**Cbl interaction partners in unstimulated primary mouse CD4+ T cells**

Mice were engineered to express the E3 ubiquitin ligase Cbl from its own gene with a One-Strep tag. Cbl ubiquitinates activated tyrosine kinases and receptor components, which dampens T-cell receptor signalling. Short-term expanded CD4+ T cells from these mice were lysed without stimulation, and Cbl complexes were captured on Strep-Tactin beads. The same purification from wild-type T cells, which carry no tag, serves as the control for proteins that stick to the beads.

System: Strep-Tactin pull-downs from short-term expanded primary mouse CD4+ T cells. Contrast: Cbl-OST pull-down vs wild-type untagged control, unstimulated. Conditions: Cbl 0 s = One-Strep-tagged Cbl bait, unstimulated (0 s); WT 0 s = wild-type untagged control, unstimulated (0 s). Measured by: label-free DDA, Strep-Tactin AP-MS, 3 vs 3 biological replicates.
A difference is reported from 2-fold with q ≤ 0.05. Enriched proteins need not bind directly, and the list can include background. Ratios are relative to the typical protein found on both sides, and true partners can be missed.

Of 498 proteins compared, 7 were enriched.

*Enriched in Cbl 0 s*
  E3 ubiquitin-protein ligase CBL (Cbl) [P22682]	7700x, 3/3 agree
  SH3 domain-containing kinase-binding protein 1 (Sh3kbp1) [Q8R550]	510x, 2/2 agree
  Tyrosine-protein kinase Fyn (Fyn) [P39688]	40x, 3/3 agree
  14-3-3 protein eta (Ywhah) [P68510]	17x, 3/3 agree
  F-actin-capping protein subunit beta (Capzb) [P47757]	16x, 3/3 agree
  14-3-3 protein gamma (Ywhag) [P61982]	15x, 3/3 agree

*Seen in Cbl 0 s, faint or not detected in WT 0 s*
  Clathrin heavy chain 1 (Cltc) [Q68FD5]	3/3 replicates

Besides the bait, the strongest enrichment is of the SH3 adaptor CIN85 (Sh3kbp1), which binds the proline-rich C-terminus of Cbl, and of the Src-family kinase Fyn. Two 14-3-3 isoforms, which bind phosphorylated serines, are also enriched. Proteins detected only in the tagged pull-downs, such as clathrin heavy chain, may include bead background rather than specific partners.